# KIF23, Kinesin family member 23 in Bos taurus [F6RPS1]

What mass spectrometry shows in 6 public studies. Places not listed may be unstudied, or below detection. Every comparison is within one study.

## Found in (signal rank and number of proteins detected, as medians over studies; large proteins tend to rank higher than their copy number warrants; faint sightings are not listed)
• 4-6 cell embryo — no. 140 of 1600 (1 study)
• 8-12 cell embryo — no. 140 of 1600 (1 study)
• embryo — no. 280 of 1700 (1 study)
• oocytes — no. 270 of 840 (1 study)
• blastocyst — no. 700 of 2200 (2 studies, 180 to 1200)

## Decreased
• primary bovine myoblast lines derived from skeletal muscle and expanded in culture | conventional differentiation medium vs undifferentiated myoblasts in myoblast medium | 2x (n=2)

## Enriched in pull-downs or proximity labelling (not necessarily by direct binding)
• immunoprecipitates from bovine testis | anti-alpha4s pull-down vs OX8 control antibody pull-down | 20x (n=4)